## Dtd2 – D-aminoacyl-tRNA deacylase in Rattus norvegicus

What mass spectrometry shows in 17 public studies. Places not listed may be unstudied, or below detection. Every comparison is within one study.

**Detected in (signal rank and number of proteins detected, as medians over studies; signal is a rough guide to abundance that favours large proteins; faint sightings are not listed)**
• liver: no. 1700 of 4400 (2 studies, 1100 to 2300)
• kidney: no. 3500 of 6500 (2 studies)
• testis: no. 3300 of 5600 (1 study)
• cultured neuronal cells: no. 3700 of 6300 (1 study)
• neurointermediate lobe of pituitary: no. 4100 of 7300 (2 studies, 3600 to 4600)
• hippocampus: no. 4100 of 7300 (2 studies, 3300 to 5000)
• NR8383 cells: no. 3800 of 6000 (1 study)
• heart primordium: no. 4500 of 7200 (1 study)
• spinal cord: no. 4600 of 6700 (2 studies, 4400 to 4900)
• bone marrow mesenchymal stromal cells: no. 5100 of 7300 (1 study)
• INS-1E cells: no. 6800 of 10000 (1 study)

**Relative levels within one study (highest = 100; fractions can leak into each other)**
• fractions of INS-1E cells: cytoplasm 100, whole 22

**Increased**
• Tbx18 transduction vs GFP transduction — neonatal rat ventricular myocytes in culture — 1.3× (n=5)

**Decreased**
• bile acid diet (1% w/w, 10 days) vs control diet — colonic epithelial cells isolated from male Wistar Munich rats — 1.3× (n=5)

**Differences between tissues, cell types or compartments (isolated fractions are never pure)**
• cytoplasm vs total lysate — Rattus norvegicus INS-1E cells — 3.5× higher (n=3)